== PSMD5 (26S proteasome non-ATPase regulatory subunit 5) in Equus caballus ==

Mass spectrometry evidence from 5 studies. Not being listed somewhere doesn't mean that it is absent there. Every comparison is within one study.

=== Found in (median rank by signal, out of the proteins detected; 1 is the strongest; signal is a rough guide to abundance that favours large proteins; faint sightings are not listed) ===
articular cartilage; rank 520 of 3000 (1 study)
myofibroblasts; rank 570 of 3200 (1 study)
deep digital flexor tendon; rank 640 of 3900 (1 study)
common digital extensor tendon; rank 740 of 3800 (1 study)
superficial digital flexor tendon; rank 840 of 4600 (1 study)
right atrium; rank 1200 of 4800 (1 study)
right ventricle; rank 1300 of 4600 (1 study)
left atrium; rank 1400 of 4500 (1 study)
left ventricle; rank 1400 of 4500 (1 study)
endometrium; rank 1100 of 2000 (1 study)